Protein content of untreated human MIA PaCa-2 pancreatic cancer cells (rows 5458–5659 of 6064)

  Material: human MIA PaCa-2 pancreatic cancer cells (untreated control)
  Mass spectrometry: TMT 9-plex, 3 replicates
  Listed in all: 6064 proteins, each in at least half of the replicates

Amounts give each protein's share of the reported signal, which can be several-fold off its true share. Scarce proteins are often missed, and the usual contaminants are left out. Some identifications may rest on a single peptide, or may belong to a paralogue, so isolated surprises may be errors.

CDC26 (Anaphase-promoting complex subunit CDC26): 7.2 ppm; SLC17A5 (Sialin): 7.2 ppm; ANKRD54 (Ankyrin repeat domain-containing protein 54): 7.2 ppm; POP7 (Ribonuclease P protein subunit p20): 7.2 ppm; MIEF1 (Mitochondrial ribosome and complex I assembly factor AltMIEF1): 7.1 ppm; ZWILCH (Protein zwilch homolog): 7.1 ppm; STARD3NL (STARD3 N-terminal-like protein): 7.1 ppm; KLHL15 (Kelch-like protein 15): 7.1 ppm; DDA1 (DET1- and DDB1-associated protein 1): 7.1 ppm; IPO13 (Importin-13): 7.1 ppm; CLK4 (Dual specificity protein kinase CLK4): 7.1 ppm; IFT88 (Intraflagellar transport protein 88 homolog): 7.1 ppm; RTEL1 (Regulator of telomere elongation helicase 1): 7.1 ppm; RBM41 (RNA-binding protein 41): 7.1 ppm.
GAS6 (Growth arrest-specific protein 6): 7.1 ppm; FCHSD1 (F-BAR and double SH3 domains protein 1): 7.1 ppm; MICA (MHC class I polypeptide-related sequence A): 7.1 ppm; IFT22 (Intraflagellar transport protein 22 homolog): 7 ppm; DENND1A (DENN domain-containing protein 1A): 7 ppm; WWP2 (NEDD4-like E3 ubiquitin-protein ligase WWP2): 7 ppm; NPAS2 (Neuronal PAS domain-containing protein 2): 7 ppm; MGAT5 (Alpha-1,6-mannosylglycoprotein 6-beta-N-acetylglucosaminyltransferase A): 7 ppm; UTP23 (rRNA-processing protein UTP23 homolog): 7 ppm; STAMBPL1 (AMSH-like protease): 7 ppm; SLC35A2 (UDP-galactose translocator): 7 ppm; FZD6 (Frizzled-6): 7 ppm; SLC7A11 (Cystine/glutamate transporter): 7 ppm; UXT (Protein UXT): 7 ppm.
APOBEC3C (DNA dC->dU-editing enzyme APOBEC-3C): 7 ppm; ARID3A (AT-rich interactive domain-containing protein 3A): 7 ppm; TYK2 (Non-receptor tyrosine-protein kinase TYK2): 7 ppm; FAH (Fumarylacetoacetase): 6.9 ppm; TMTC3 (Protein O-mannosyl-transferase TMTC3): 6.9 ppm; TAF11L2 (TATA-box binding protein associated factor 11 like protein 2): 6.9 ppm; ODF2 (Outer dense fiber protein 2): 6.9 ppm; FAM177A1 (Protein FAM177A1): 6.9 ppm; RAB4B (Ras-related protein Rab-4B): 6.9 ppm; DOT1L (Histone-lysine N-methyltransferase, H3 lysine-79 specific): 6.9 ppm; POLRMT (DNA-directed RNA polymerase, mitochondrial): 6.9 ppm; MMP24OS (Protein MMP24OS): 6.9 ppm; ANKMY2 (Ankyrin repeat and MYND domain-containing protein 2): 6.9 ppm; METTL2B (tRNA N(3)-cytidine methyltransferase METTL2B): 6.9 ppm.
PRUNE1 (Exopolyphosphatase PRUNE1): 6.9 ppm; ZNF281 (Zinc finger protein 281): 6.8 ppm; RTKN2 (Rhotekin-2): 6.8 ppm; ITPK1 (Inositol-tetrakisphosphate 1-kinase): 6.8 ppm; CCDC32 (Coiled-coil domain-containing protein 32): 6.8 ppm; STK39 (STE20/SPS1-related proline-alanine-rich protein kinase): 6.8 ppm; CTNNBIP1 (Beta-catenin-interacting protein 1): 6.8 ppm; PANK1 (Pantothenate kinase 1): 6.8 ppm; RFFL (E3 ubiquitin-protein ligase rififylin): 6.8 ppm; TOM1L2 (TOM1-like protein 2): 6.8 ppm; PNKD (Probable thioesterase PNKD): 6.8 ppm; ELL (RNA polymerase II elongation factor ELL): 6.7 ppm; GMPPA (Mannose-1-phosphate guanylyltransferase regulatory subunit alpha): 6.7 ppm; PPDPF (Pancreatic progenitor cell differentiation and proliferation factor): 6.7 ppm.
MED27 (Mediator of RNA polymerase II transcription subunit 27): 6.7 ppm; ASPM (Abnormal spindle-like microcephaly-associated protein): 6.7 ppm; NDUFB9 (NADH dehydrogenase [ubiquinone] 1 beta subcomplex subunit 9): 6.7 ppm; PLCD3 (1-phosphatidylinositol 4,5-bisphosphate phosphodiesterase delta-3): 6.7 ppm; HERC1 (Probable E3 ubiquitin-protein ligase HERC1): 6.7 ppm; FARS2 (Phenylalanine--tRNA ligase, mitochondrial): 6.6 ppm; METTL21A (Protein N-lysine methyltransferase METTL21A): 6.6 ppm; CREBBP (CREB-binding protein): 6.6 ppm; GAL (Galanin peptides): 6.6 ppm; CSNK1A1 (Casein kinase I isoform alpha): 6.6 ppm; RHPN2P1 (Putative rhophilin-2-like protein RHPN2P1): 6.6 ppm; CCDC82 (Coiled-coil domain-containing protein 82): 6.6 ppm; COQ6 (Ubiquinone biosynthesis monooxygenase COQ6, mitochondrial): 6.6 ppm; PABIR2 (PABIR family member 2): 6.6 ppm.
TEX264 (Testis-expressed protein 264): 6.6 ppm; TCHH (Trichohyalin): 6.6 ppm; NHSL3 (NHS-like protein 3): 6.6 ppm; ETV1 (ETS translocation variant 1): 6.6 ppm; PIGX (GPI alpha-1,4-mannosyltransferase I, stabilizing subunit): 6.6 ppm; FBLL1 (RNA 2'-O-methyltransferase FBLL1): 6.6 ppm; MRPS24 (Small ribosomal subunit protein uS3m): 6.6 ppm; SECISBP2 (Selenocysteine insertion sequence-binding protein 2): 6.6 ppm; DFFB (DNA fragmentation factor subunit beta): 6.6 ppm; PRR3 (Proline-rich protein 3): 6.6 ppm; VEZT (Vezatin): 6.5 ppm; AXIN1 (Axin-1): 6.5 ppm; TAP1 (Antigen peptide transporter 1): 6.5 ppm; SLC41A3 (Solute carrier family 41 member 3): 6.5 ppm.
STK11IP (Serine/threonine-protein kinase 11-interacting protein): 6.5 ppm; PARS2 (Probable proline--tRNA ligase, mitochondrial): 6.5 ppm; AMZ2 (Archaemetzincin-2): 6.5 ppm; CENPU (Centromere protein U): 6.4 ppm; USF2 (Upstream stimulatory factor 2): 6.4 ppm; IQCA1 (Dynein regulatory complex protein 11): 6.4 ppm; FBXO33 (F-box only protein 33): 6.4 ppm; DYNC2I1 (Cytoplasmic dynein 2 intermediate chain 1): 6.4 ppm; RCCD1 (RCC1 domain-containing protein 1): 6.4 ppm; MSL1 (Male-specific lethal 1 homolog): 6.4 ppm; MED26 (Mediator of RNA polymerase II transcription subunit 26): 6.3 ppm; CCNDBP1 (Cyclin-D1-binding protein 1): 6.3 ppm; ATN1 (Atrophin-1): 6.3 ppm; RBPJ (Recombining binding protein suppressor of hairless): 6.3 ppm.
sp_B2MG_HUMAN_: 6.3 ppm; TBC1D17 (TBC1 domain family member 17): 6.3 ppm; UBE2J2 (Ubiquitin-conjugating enzyme E2 J2): 6.3 ppm; NDEL1 (Nuclear distribution protein nudE-like 1): 6.3 ppm; SMAGP (Small cell adhesion glycoprotein): 6.3 ppm; SLC35E1 (Solute carrier family 35 member E1): 6.3 ppm; TRAPPC12 (Trafficking protein particle complex subunit 12): 6.3 ppm; ARHGAP18 (Rho GTPase-activating protein 18): 6.3 ppm; FNIP1 (Folliculin-interacting protein 1): 6.3 ppm; AGAP3 (Arf-GAP with GTPase, ANK repeat and PH domain-containing protein 3): 6.2 ppm; BORCS7 (BLOC-1-related complex subunit 7): 6.2 ppm; PLEKHM3 (Pleckstrin homology domain-containing family M member 3): 6.2 ppm; TMUB2 (Transmembrane and ubiquitin-like domain-containing protein 2): 6.2 ppm; ZDHHC18 (Palmitoyltransferase ZDHHC18): 6.2 ppm.
PPM1B (Protein phosphatase 1B): 6.2 ppm; GFER (FAD-linked sulfhydryl oxidase ALR): 6.2 ppm; NFYB (Nuclear transcription factor Y subunit beta): 6.2 ppm; UQCC3 (Ubiquinol-cytochrome-c reductase complex assembly factor 3): 6.2 ppm; PIKFYVE (1-phosphatidylinositol 3-phosphate 5-kinase): 6.2 ppm; SEC24D (Protein transport protein Sec24D): 6.2 ppm; EPC1 (Enhancer of polycomb homolog 1): 6.1 ppm; COMMD9 (COMM domain-containing protein 9): 6.1 ppm; TTC7B (Tetratricopeptide repeat protein 7B): 6.1 ppm; LIN37 (Protein lin-37 homolog): 6.1 ppm; RFX1 (MHC class II regulatory factor RFX1): 6.1 ppm; KLHL26 (Kelch-like protein 26): 6.1 ppm; MT1M (Metallothionein-1M): 6.1 ppm; TFPT (TCF3 fusion partner): 6.1 ppm.
PNPLA8 (Calcium-independent phospholipase A2-gamma): 6.1 ppm; DBNL (Drebrin-like protein): 6.1 ppm; GOSR2 (Golgi SNAP receptor complex member 2): 6.1 ppm; SAPCD2 (Suppressor APC domain-containing protein 2): 6.1 ppm; CCDC88B (Coiled-coil domain-containing protein 88B): 6.1 ppm; LURAP1L (Leucine rich adaptor protein 1-like): 6.1 ppm; SAV1 (Protein salvador homolog 1): 6.1 ppm; AUH (Methylglutaconyl-CoA hydratase, mitochondrial): 6 ppm; TBC1D25 (TBC1 domain family member 25): 6 ppm; SSBP3 (Single-stranded DNA-binding protein 3): 6 ppm; SUMO2 (Small ubiquitin-related modifier 2): 6 ppm; NRF1 (Nuclear respiratory factor 1): 6 ppm; SEC61A2 (Protein transport protein Sec61 subunit alpha isoform 2): 6 ppm; VPS8 (Vacuolar protein sorting-associated protein 8 homolog): 6 ppm.
ARHGAP29 (Rho GTPase-activating protein 29): 6 ppm; FASTKD3 (FAST kinase domain-containing protein 3, mitochondrial): 6 ppm; TOP3B (DNA topoisomerase 3-beta-1): 6 ppm; MTO1 (5-taurinomethyluridine-[tRNA] synthase subunit MTO1, mitochondrial): 6 ppm; GPR107 (Protein GPR107): 5.9 ppm; ARIH2 (E3 ubiquitin-protein ligase ARIH2): 5.9 ppm; CKMT1A (Creatine kinase U-type, mitochondrial): 5.9 ppm; OPLAH (5-oxoprolinase): 5.9 ppm; GEMIN6 (Gem-associated protein 6): 5.9 ppm; HOXB7 (Homeobox protein Hox-B7): 5.9 ppm; MIGA2 (Mitoguardin 2): 5.9 ppm; KIFAP3 (Kinesin-associated protein 3): 5.9 ppm; ANKRD11 (Ankyrin repeat domain-containing protein 11): 5.9 ppm; CDCA4 (Cell division cycle-associated protein 4): 5.9 ppm.
ANKIB1 (Ankyrin repeat and IBR domain-containing protein 1): 5.9 ppm; STIM2 (Stromal interaction molecule 2): 5.9 ppm; TRAK2 (Trafficking kinesin-binding protein 2): 5.8 ppm; ABR (Active breakpoint cluster region-related protein): 5.8 ppm; APPL1 (DCC-interacting protein 13-alpha): 5.8 ppm; SPDL1 (Protein Spindly): 5.8 ppm; BMAL1 (Basic helix-loop-helix ARNT-like protein 1): 5.8 ppm; VPS37A (Vacuolar protein sorting-associated protein 37A): 5.8 ppm; FBXO11 (F-box only protein 11): 5.8 ppm; TMEM208 (Transmembrane protein 208): 5.8 ppm; TPPP (Tubulin polymerization-promoting protein): 5.8 ppm; ELP5 (Elongator complex protein 5): 5.8 ppm; LIMK1 (LIM domain kinase 1): 5.8 ppm; ANO3 (Anoctamin-3): 5.7 ppm.
RAD17 (Cell cycle checkpoint protein RAD17): 5.7 ppm; MVB12B (Multivesicular body subunit 12B): 5.7 ppm; DNAJC15 (DnaJ homolog subfamily C member 15): 5.7 ppm; F2R (Proteinase-activated receptor 1): 5.7 ppm; CALCOCO1 (Calcium-binding and coiled-coil domain-containing protein 1): 5.7 ppm; AFAP1L2 (Actin filament-associated protein 1-like 2): 5.7 ppm; GRAMD4 (GRAM domain-containing protein 4): 5.7 ppm; ASCC1 (Activating signal cointegrator 1 complex subunit 1): 5.6 ppm; PPOX (Protoporphyrinogen oxidase): 5.6 ppm; VARS2 (Valine--tRNA ligase, mitochondrial): 5.6 ppm; POLR2I (DNA-directed RNA polymerase II subunit RPB9): 5.6 ppm; TNRC6B (Trinucleotide repeat-containing gene 6B protein): 5.6 ppm; VPS37C (Vacuolar protein sorting-associated protein 37C): 5.6 ppm; AP1S2 (AP-1 complex subunit sigma-2): 5.6 ppm.
CENPA (Histone H3-like centromeric protein A): 5.6 ppm; COL6A2 (Collagen alpha-2(VI) chain): 5.6 ppm; L1TD1 (LINE-1 type transposase domain-containing protein 1): 5.6 ppm; CMTR2 (Cap-specific mRNA (nucleoside-2'-O-)-methyltransferase 2): 5.6 ppm; CIR1 (Corepressor interacting with RBPJ 1): 5.6 ppm; HAGH (Hydroxyacylglutathione hydrolase, mitochondrial): 5.5 ppm; CDC7 (Cell division cycle 7-related protein kinase): 5.5 ppm; PROSER2 (Proline and serine-rich protein 2): 5.5 ppm; TBPL1 (TATA box-binding protein-like 1): 5.5 ppm; PHC3 (Polyhomeotic-like protein 3): 5.5 ppm; RAD51C (DNA repair protein RAD51 homolog 3): 5.5 ppm; THG1L (Probable tRNA(His) guanylyltransferase): 5.5 ppm; TEP1 (Telomerase protein component 1): 5.5 ppm; MAN1A2 (Mannosyl-oligosaccharide 1,2-alpha-mannosidase IB): 5.5 ppm.
CDKN1B (Cyclin-dependent kinase inhibitor 1B): 5.5 ppm; RPS6KB2 (Ribosomal protein S6 kinase beta-2): 5.5 ppm; UBE2R2 (Ubiquitin-conjugating enzyme E2 R2): 5.5 ppm; ADO (2-aminoethanethiol dioxygenase): 5.5 ppm; CCDC91 (Coiled-coil domain-containing protein 91): 5.4 ppm; TAF8 (Transcription initiation factor TFIID subunit 8): 5.4 ppm.